**Gallus gallus RMDN3 – Uncharacterized protein**

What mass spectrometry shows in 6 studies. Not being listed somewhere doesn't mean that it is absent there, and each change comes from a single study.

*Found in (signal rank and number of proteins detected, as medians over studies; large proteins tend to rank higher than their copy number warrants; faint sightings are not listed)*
* bursa of Fabricius (Gallus gallus with Reticuloendotheliosis virus)  #2900 of 5600 (1 study)
* DT40 cells  #3300 of 6100 (1 study)
* chondrogenic micromass culture  #3600 of 5900 (1 study)
* liver  #3600 of 5300 (1 study)
* brain  #4400 of 6300 (1 study)

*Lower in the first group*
* chondrogenic micromass cultures from chicken embryonic limb bud chondroprogenitor cells | day 15 vs day 1 of chondrogenic culture | 3.2x (n=3)
* chondrogenic micromass cultures from chicken embryonic limb bud chondroprogenitor cells | day 6 vs day 1 of chondrogenic culture | 2.9x (n=3)

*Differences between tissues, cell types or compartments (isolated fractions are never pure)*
* Gallus gallus embryo cells | migrasomes (collagen) vs cell body | 8.4x lower (n=3)
* Gallus gallus embryo cells | migrasomes (trypsin) vs cell body | 4.5x lower (n=2)